PPZ2 – Serine/threonine-protein phosphatase PP-Z2, Saccharomyces cerevisiae

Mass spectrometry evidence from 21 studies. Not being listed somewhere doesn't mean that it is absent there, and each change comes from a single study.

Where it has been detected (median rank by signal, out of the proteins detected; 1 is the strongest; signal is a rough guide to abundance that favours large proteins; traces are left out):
meiotic cells  rank 1400 of 2600 (1 study)
cultured cells  rank 1900 of 3900 (13 studies, middle half 1400 to 2400)

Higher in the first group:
Saccharomyces cerevisiae cells grown in synthetic complete glucose medium | ups1Δ vs wild type | 2.3x (n=4)
whole cells of Saccharomyces cerevisiae strain BY4741 | oleate vs glucose as carbon source | 2x (n=4)

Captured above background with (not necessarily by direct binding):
pull-downs with DNA baits from soluble protein extracts of telomerase-negative (tlc1) Saccharomyces cerevisiae cells at senescence | telomeric DNA bait vs control DNA bait pull-down | 8.6x (n=4)

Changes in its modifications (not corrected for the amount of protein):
S111 phosphorylation (P33329): Saccharomyces cerevisiae wild-type cells grown in synthetic dextrose complete medium | nitrogen starvation vs exponential growth, wild type | 2.5x higher (n=6)
S203 phosphorylation (P33329): Saccharomyces cerevisiae wild-type cells grown in synthetic dextrose complete medium | nitrogen starvation vs exponential growth, wild type | 1.7x lower (n=6)
S203 phosphorylation (P33329): Saccharomyces cerevisiae BY4741 cells | starvation vs exponential growth | 3.5x higher (n=2)
S224 phosphorylation (P33329): Saccharomyces cerevisiae BY4741 cells | starvation vs exponential growth | 2.8x higher (n=2)
S260 phosphorylation (P33329): Saccharomyces cerevisiae BY4741 cells | starvation vs exponential growth | 8.9x higher (n=2)
S275 phosphorylation (P33329): Saccharomyces cerevisiae wild-type cells grown in synthetic dextrose complete medium | nitrogen starvation vs exponential growth, wild type | 4.2x higher (n=6)
S299 phosphorylation (P33329): Saccharomyces cerevisiae cells grown in SD medium | 8 days of starvation vs exponential growth, both untreated | 2x lower (n=3)
S299 phosphorylation (P33329): Saccharomyces cerevisiae wild-type cells grown in synthetic dextrose complete medium | nitrogen starvation vs exponential growth, wild type | 1.7x higher (n=6)
S299 phosphorylation (P33329): Saccharomyces cerevisiae BY4741 cells | starvation vs exponential growth | 1.7x lower (n=2)
S310 phosphorylation (P33329): Saccharomyces cerevisiae cells grown in SD medium | heat shock vs exponential growth, both untreated | 2x lower (n=3)
S333 and/or S336 phosphorylation (P33329): Saccharomyces cerevisiae BY4741 cells | starvation vs exponential growth | 11x higher (n=2)
S334 phosphorylation (P33329): Saccharomyces cerevisiae cells grown in SD medium | 8 days of starvation vs exponential growth, both untreated | quantified only in day 8 untreated (n=3)
S338 phosphorylation (P33329): Saccharomyces cerevisiae wild-type cells grown in synthetic dextrose complete medium | nitrogen starvation vs exponential growth, wild type | 1.5x higher (n=6)
S40 phosphorylation (P33329): Saccharomyces cerevisiae wild-type cells grown in synthetic dextrose complete medium | nitrogen starvation vs exponential growth, wild type | 1.7x higher (n=6)
S43 phosphorylation (P33329): Saccharomyces cerevisiae wild-type cells grown in synthetic dextrose complete medium | nitrogen starvation vs exponential growth, wild type | 1.6x higher (n=6)
S87 phosphorylation (P33329): Saccharomyces cerevisiae cells grown in synthetic dextrose complete medium | rapamycin for 1 h vs untreated, in npr1 deletion cells | 4.9x lower (n=3)
T185 phosphorylation (P33329): Saccharomyces cerevisiae wild-type cells grown in synthetic dextrose complete medium | nitrogen starvation vs exponential growth, wild type | 2.1x higher (n=6)
T267 phosphorylation (P33329): Saccharomyces cerevisiae wild-type cells grown in synthetic dextrose complete medium | nitrogen starvation vs exponential growth, wild type | 1.5x higher (n=6)
T271 phosphorylation (P33329): Saccharomyces cerevisiae wild-type cells grown in synthetic dextrose complete medium | nitrogen starvation vs exponential growth, wild type | 2.5x higher (n=6)
T37 phosphorylation (P33329): Saccharomyces cerevisiae wild-type cells grown in synthetic dextrose complete medium | nitrogen starvation vs exponential growth, wild type | 2.1x higher (n=6)
T76 phosphorylation (P33329): Saccharomyces cerevisiae wild-type cells grown in synthetic dextrose complete medium | nitrogen starvation vs exponential growth, wild type | 1.6x higher (n=6)